Proteome of NIH3T3 cells transformed by Erk1 R84S: day 3 versus day 1 after plating

NIH3T3 mouse fibroblasts transformed by the intrinsically active human Erk1 mutant R84S were thawed from frozen stocks and plated. They were harvested after one or three days. In these transformed cells, Erk phosphorylation is briefly raised shortly after thawing and is otherwise strongly suppressed by negative feedback.

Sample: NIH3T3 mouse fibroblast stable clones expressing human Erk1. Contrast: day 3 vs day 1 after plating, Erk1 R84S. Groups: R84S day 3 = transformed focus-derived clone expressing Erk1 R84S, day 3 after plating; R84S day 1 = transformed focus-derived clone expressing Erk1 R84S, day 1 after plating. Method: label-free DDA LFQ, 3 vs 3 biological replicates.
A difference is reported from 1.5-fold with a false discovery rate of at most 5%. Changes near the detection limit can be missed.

Of 4851 proteins tested, 10 were higher and 34 lower in “R84S day 3” than in “R84S day 1”.

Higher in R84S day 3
Pdcd4 – Programmed cell death protein 4 [Q61823] [18-fold, 3/3 agree]
Erg28 – Ergosterol biosynthetic protein 28 homolog [Q9ERY9] [2.4-fold, 3/3 agree]
Arid1b – AT-rich interactive domain-containing protein 1B [E9Q4N7] [2.3-fold, 3/3 agree]
Sec14l1 – SEC14-like protein 1 [A8Y5H7] [2-fold, 3/3 agree]
Cdc26 – Anaphase-promoting complex subunit CDC26 [Q99JP4] [1.9-fold, 3/3 agree]
Dag1 – Dystroglycan 1 [Q62165] [1.8-fold, 3/3 agree]
Hmgb3 – High mobility group protein B3 [O54879] [1.8-fold, 3/3 agree]
Mxra8 – Matrix remodeling-associated protein 8 [Q9DBV4] [1.8-fold, 3/3 agree]
Arpp19 – cAMP-regulated phosphoprotein 19 [P56212] [1.6-fold, 3/3 agree]
Slc38a2 – Sodium-coupled neutral amino acid symporter 2 [Q8CFE6] [1.6-fold, 3/3 agree]

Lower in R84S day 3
Acta2/Actg2 – Actin, aortic smooth muscle [P62737] [7.5-fold, 3/3 agree]
Tagln – Transgelin [P37804] [5.8-fold, 3/3 agree]
Mustn1 – Musculoskeletal embryonic nuclear protein 1 [Q99JI1] [4.5-fold, 3/3 agree]
Gtse1 – G2 and S phase-expressed protein 1 [Q8R080] [3.3-fold, 3/3 agree]
Ccna2 – Cyclin-A2 [P51943] [3.1-fold, 3/3 agree]
Plin2 – Perilipin-2 [P43883] [3-fold, 3/3 agree]
Vil1 – Villin-1 [Q62468] [3-fold, 3/3 agree]
Lhfpl6 – LHFPL tetraspan subfamily member 6 protein [Q8BM86] [2.7-fold, 3/3 agree]
Pclaf – PCNA-associated factor [Q9CQX4] [2.7-fold, 3/3 agree]
Diaph3 – Protein diaphanous homolog 3 [Q9Z207] [2.6-fold, 3/3 agree]
Ndc80 – Kinetochore protein NDC80 homolog [Q9D0F1] [2.6-fold, 3/3 agree]
Birc5 – Baculoviral IAP repeat-containing protein 5 [O70201] [2.6-fold, 3/3 agree]
Cdc20 – Cell division cycle protein 20 homolog [Q9JJ66] [2.5-fold, 3/3 agree]
Nusap1 – Nucleolar and spindle-associated protein 1 [Q9ERH4] [2.5-fold, 3/3 agree]
Ube2c – Ubiquitin-conjugating enzyme E2 C [Q9D1C1] [2.4-fold, 3/3 agree]
Hmmr – Hyaluronan mediated motility receptor [Q00547] [2.4-fold, 3/3 agree]
Myl9 – Myosin regulatory light polypeptide 9 [Q9CQ19] [2.4-fold, 3/3 agree]
Incenp – Inner centromere protein [Q9WU62] [2.3-fold, 3/3 agree]
Aurkb – Aurora kinase B [O70126] [2-fold, 3/3 agree]
Kif22 – Kinesin-like protein KIF22 [Q3V300] [2-fold, 3/3 agree]
Rrm2 – Ribonucleoside-diphosphate reductase subunit M2 [P11157] [2-fold, 3/3 agree]
Ccnd1 – G1/S-specific cyclin-D1 [P25322] [2-fold, 3/3 agree]
Rrn3 – RNA polymerase I-specific transcription initiation factor RRN3 [B2RS91] [1.9-fold, 3/3 agree]
Tpx2 – Targeting protein for Xklp2 [A2APB8] [1.8-fold, 3/3 agree]
Prc1 – Protein regulator of cytokinesis 1 [Q99K43] [1.8-fold, 3/3 agree]
Eif1ad – Probable RNA-binding protein EIF1AD [Q3THJ3] [1.7-fold, 3/3 agree]
Slco2a1 – Solute carrier organic anion transporter family member 2A1 [Q9EPT5] [1.7-fold, 3/3 agree]
Fkbp10 – Peptidyl-prolyl cis-trans isomerase FKBP10 [Q61576] [1.7-fold, 3/3 agree]
Itgb1 – Integrin beta-1 [P09055] [1.6-fold, 3/3 agree]
Top2a – DNA topoisomerase 2-alpha [Q01320] [1.6-fold, 3/3 agree]
Nid1 – Nidogen-1 [P10493] [1.6-fold, 3/3 agree]
Lims1 – LIM and senescent cell antigen-like-containing domain protein 1 [Q99JW4] [1.6-fold, 3/3 agree]
Ociad1 – OCIA domain-containing protein 1 [Q9CRD0] [1.5-fold, 3/3 agree]
Kif11 – Kinesin-like protein KIF11 [Q6P9P6] [1.5-fold, 3/3 agree]

Pdcd4 rises about 18-fold by day 3. Contractile proteins of myofibroblast type (smooth-muscle actin, transgelin, Myl9) and mitotic proteins (Ndc80, Cdc20, Birc5, Aurora B, cyclin A2) decline.